B4DDI9 (NADPH:adrenodoxin oxidoreductase, mitochondrial), Homo sapiens

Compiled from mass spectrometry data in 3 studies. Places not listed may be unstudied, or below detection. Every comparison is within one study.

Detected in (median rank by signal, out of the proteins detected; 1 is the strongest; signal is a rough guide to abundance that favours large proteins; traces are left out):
- T2 cells | rank 960 of 4700 (1 study)
- gingival fibroblasts (Homo sapiens with Human alphaherpesvirus 1) | rank 1700 of 5200 (1 study)
- T24 cells | rank 1900 of 5700 (1 study)